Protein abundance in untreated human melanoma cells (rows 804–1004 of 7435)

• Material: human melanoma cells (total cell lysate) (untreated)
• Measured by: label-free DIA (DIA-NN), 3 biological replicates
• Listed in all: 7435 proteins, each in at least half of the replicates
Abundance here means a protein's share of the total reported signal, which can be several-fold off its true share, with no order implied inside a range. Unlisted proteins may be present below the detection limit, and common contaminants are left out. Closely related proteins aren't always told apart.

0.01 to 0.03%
ABCF2 (ATP-binding cassette sub-family F member 2); ACACA (Acetyl-CoA carboxylase 1); ACTL6A (Actin-like protein 6A); ACTN1 (Alpha-actinin-1); ALDH1B1 (Aldehyde dehydrogenase X, mitochondrial); ALDOC (Fructose-bisphosphate aldolase C); ANP32E (Acidic leucine-rich nuclear phosphoprotein 32 family member E); AP1S2 (AP-1 complex subunit sigma-2); AP2M1 (AP-2 complex subunit mu); AP3B1 (AP-3 complex subunit beta-1).
AP3D1 (AP-3 complex subunit delta-1); APRT (Adenine phosphoribosyltransferase); ARF6 (ADP-ribosylation factor 6); ARHGEF2 (Rho guanine nucleotide exchange factor 2); ARL1 (ADP-ribosylation factor-like protein 1); ARL8B (ADP-ribosylation factor-like protein 8B); ATP1B1 (Sodium/potassium-transporting ATPase subunit beta-1); ATP1B3 (Sodium/potassium-transporting ATPase subunit beta-3); ATP2A2 (Sarcoplasmic/endoplasmic reticulum calcium ATPase 2); ATP6V1C1 (V-type proton ATPase subunit C 1).
ATP6V1G1 (V-type proton ATPase subunit G 1); ATP6V1H (V-type proton ATPase subunit H); ATXN10 (Ataxin-10); BCAP31 (B-cell receptor-associated protein 31); BICD2 (Protein bicaudal D homolog 2); BLVRA (Biliverdin reductase A); BLVRB (Flavin reductase (NADPH)); CAD (Multifunctional protein CAD); CARS1 (Cysteine--tRNA ligase, cytoplasmic); CAT (Catalase).
CDK5 (Cyclin-dependent kinase 5); CHCHD2 (Coiled-coil-helix-coiled-coil-helix domain-containing protein 2); CMPK1 (UMP-CMP kinase); COLGALT1 (Procollagen galactosyltransferase 1); COPB1 (Coatomer subunit beta); COPE (Coatomer subunit epsilon); COPG1 (Coatomer subunit gamma-1); COPS2 (COP9 signalosome complex subunit 2); COPS3 (COP9 signalosome complex subunit 3); COPS5 (COP9 signalosome complex subunit 5).
COPS8 (COP9 signalosome complex subunit 8); CRKL (Crk-like protein); CSNK2A1 (Casein kinase II subunit alpha); CTHRC1 (Collagen triple helix repeat-containing protein 1); CTNNA1 (Catenin alpha-1); CTNNA2/CTNNA1 (Catenin alpha-2); CTSA (Lysosomal protective protein); CTSL (Procathepsin L); CYB5R3 (NADH-cytochrome b5 reductase 3); CYP51A1 (Lanosterol 14-alpha demethylase).
DCTN3 (Dynactin subunit 3); DCTPP1 (dCTP pyrophosphatase 1); DDB2 (DNA damage-binding protein 2); DDX17 (Probable ATP-dependent RNA helicase DDX17); DDX3X/DDX3Y (ATP-dependent RNA helicase DDX3X); DDX5 (Probable ATP-dependent RNA helicase DDX5); DERPC (Decreased expression in renal and prostate cancer protein); DIS3 (Exosome complex exonuclease RRP44); DNAH8 (Dynein axonemal heavy chain 8); DNAJB11 (DnaJ homolog subfamily B member 11).
DNASE2 (Deoxyribonuclease-2-alpha); DPP3 (Dipeptidyl peptidase 3); DRAP1 (Dr1-associated corepressor); EHD1 (EH domain-containing protein 1); EIF2A (Eukaryotic translation initiation factor 2A); EIF2B4 (Translation initiation factor eIF2B subunit delta); EIF3J (Eukaryotic translation initiation factor 3 subunit J); ELOC (Elongin-C); EML4 (Echinoderm microtubule-associated protein-like 4); ETFA (Electron transfer flavoprotein subunit alpha, mitochondrial).
ETNK1 (Ethanolamine kinase 1); EXOC4 (Exocyst complex component 4); EXOSC2 (Exosome complex component RRP4); EXOSC9 (Exosome complex component RRP45); FARSB (Phenylalanine--tRNA ligase beta subunit); FBL (rRNA 2'-O-methyltransferase fibrillarin); FBXO7 (F-box only protein 7); FDFT1 (Squalene synthase); FKBP9 (Peptidyl-prolyl cis-trans isomerase FKBP9); FLNB (Filamin-B).
FUS (RNA-binding protein FUS); G3BP2 (Ras GTPase-activating protein-binding protein 2); GAA (Lysosomal alpha-glucosidase); GAPVD1 (GTPase-activating protein and VPS9 domain-containing protein 1); GBA1 (Lysosomal acid glucosylceramidase); GGCT (Gamma-glutamylcyclotransferase); GLUL (Glutamine synthetase); GM2A (Ganglioside GM2 activator); GSPT1/GSPT2 (Eukaryotic peptide chain release factor GTP-binding subunit ERF3A); GSTM3 (Glutathione S-transferase Mu 3).
H3-3A (Histone H3.3); HADH (Hydroxyacyl-coenzyme A dehydrogenase, mitochondrial); HAT1 (Histone acetyltransferase type B catalytic subunit); HCFC1 (Host cell factor 1); HDAC1 (Histone deacetylase 1); HDLBP (Vigilin); HGS (Hepatocyte growth factor-regulated tyrosine kinase substrate); HMGB2 (High mobility group protein B2); HSD17B10 (3-hydroxyacyl-CoA dehydrogenase type-2); HSP90AB2P (Putative heat shock protein HSP 90-beta 2).
HUWE1 (E3 ubiquitin-protein ligase HUWE1); IDH3A (Isocitrate dehydrogenase [NAD] subunit alpha, mitochondrial); ILKAP (Integrin-linked kinase-associated serine/threonine phosphatase 2C); INPP5F (Phosphatidylinositide phosphatase SAC2); IPO4 (Importin-4); KIF5B (Kinesin-1 heavy chain); LRPAP1 (Alpha-2-macroglobulin receptor-associated protein); LRPPRC (Leucine-rich PPR motif-containing protein, mitochondrial); LSM6 (U6 snRNA-associated Sm-like protein LSm6); LSM7 (U6 snRNA-associated Sm-like protein LSm7).
LSM8 (U6 snRNA-associated Sm-like protein LSm8); MACF1 (Microtubule-actin cross-linking factor 1, isoforms 1/2/3/4/5); MAPRE1 (Microtubule-associated protein RP/EB family member 1); ME1 (NADP-dependent malic enzyme); MIEN1 (Migration and invasion enhancer 1); MSH2 (DNA mismatch repair protein Msh2); MSH3 (DNA mismatch repair protein Msh3); MTAP (S-methyl-5'-thioadenosine phosphorylase); MYO5A (Unconventional myosin-Va); NAA50 (N-alpha-acetyltransferase 50).
NAGK (N-acetyl-D-glucosamine kinase); NCSTN (Nicastrin); NENF (Neudesin); NIBAN1 (Protein Niban 1); NIBAN2 (Protein Niban 2); NME2 (Nucleoside diphosphate kinase B); NUDT3 (Diphosphoinositol polyphosphate phosphohydrolase 1); PAIP1 (Polyadenylate-binding protein-interacting protein 1); PAK2 (Serine/threonine-protein kinase PAK 2); PCYT1A (Choline-phosphate cytidylyltransferase A).
PDHA1 (Pyruvate dehydrogenase E1 component subunit alpha, somatic form, mitochondrial); PEA15 (Astrocytic phosphoprotein PEA-15); PFDN6 (Prefoldin subunit 6); PGLS (6-phosphogluconolactonase); PGRMC1 (Membrane-associated progesterone receptor component 1); PHC2 (Polyhomeotic-like protein 2); PICALM (Phosphatidylinositol-binding clathrin assembly protein); PLIN3 (Perilipin-3); PLP1 (Myelin proteolipid protein); PNPO (Pyridoxine-5'-phosphate oxidase).
POFUT1 (GDP-fucose protein O-fucosyltransferase 1); POLR1C (DNA-directed RNA polymerases I and III subunit RPAC1); PPAT (Amidophosphoribosyltransferase); PPP2R2A (Serine/threonine-protein phosphatase 2A 55 kDa regulatory subunit B alpha isoform); PPP6C (Serine/threonine-protein phosphatase 6 catalytic subunit); PREP (Prolyl endopeptidase); PRPF19 (Pre-mRNA-processing factor 19); PRPF31 (U4/U6 small nuclear ribonucleoprotein Prp31); PRPF8 (Pre-mRNA-processing-splicing factor 8); PRXL2B (Prostamide/prostaglandin F synthase).
PSMC6 (26S proteasome regulatory subunit 10B); RAB11B (Ras-related protein Rab-11B); RAB5C (Ras-related protein Rab-5C); RO60 (RNA-binding protein RO60); ROCK2 (Rho-associated protein kinase 2); RPA2 (Replication protein A 32 kDa subunit); RPN1 (Dolichyl-diphosphooligosaccharide--protein glycosyltransferase subunit 1); RPRD1B (Regulation of nuclear pre-mRNA domain-containing protein 1B); RPS10 (Small ribosomal subunit protein eS10); RPS29 (Small ribosomal subunit protein uS14).
SAR1B (Small COPII coat GTPase SAR1B); SARNP (SAP domain-containing ribonucleoprotein); SCP2 (Sterol carrier protein 2); SEC22B (Vesicle-trafficking protein SEC22b); SF3B4 (Splicing factor 3B subunit 4); SMPD1 (Sphingomyelin phosphodiesterase); SNRNP200 (U5 small nuclear ribonucleoprotein 200 kDa helicase); SNRNP70 (U1 small nuclear ribonucleoprotein 70 kDa); SNX12 (Sorting nexin-12); SNX5 (Sorting nexin-5).
SQSTM1 (Sequestosome-1); SRP14 (Signal recognition particle 14 kDa protein); STK24 (Serine/threonine-protein kinase 24); STMN1 (Stathmin); STX7 (Syntaxin-7); SURF2 (Surfeit locus protein 2); TARDBP (TAR DNA-binding protein 43); TBC1D15 (TBC1 domain family member 15); TCERG1 (Transcription elongation regulator 1); TIGAR (Fructose-2,6-bisphosphatase TIGAR).
TIMM8A (Mitochondrial import inner membrane translocase subunit Tim8 A); TIMP3 (Metalloproteinase inhibitor 3); TMA7 (Translation machinery-associated protein 7); TMEM167A (Protein kish-A); TPD52 (Tumor protein D52); TRMT112 (Multifunctional methyltransferase subunit TRM112-like protein); TSN (Translin); TSNAX (Translin-associated protein X); TTC1 (Tetratricopeptide repeat protein 1); TWF2 (Twinfilin-2).
UBE2V2 (Ubiquitin-conjugating enzyme E2 variant 2); UBXN1 (UBX domain-containing protein 1); UGGT1 (UDP-glucose:glycoprotein glucosyltransferase 1); VPS25 (Vacuolar protein-sorting-associated protein 25); VPS29 (Vacuolar protein sorting-associated protein 29); VPS4B (Vacuolar protein sorting-associated protein 4B); VTA1 (Vacuolar protein sorting-associated protein VTA1 homolog); XPO5 (Exportin-5); XPO7 (Exportin-7); XPOT (Exportin-T).
XRN2 (5'-3' exoribonuclease 2).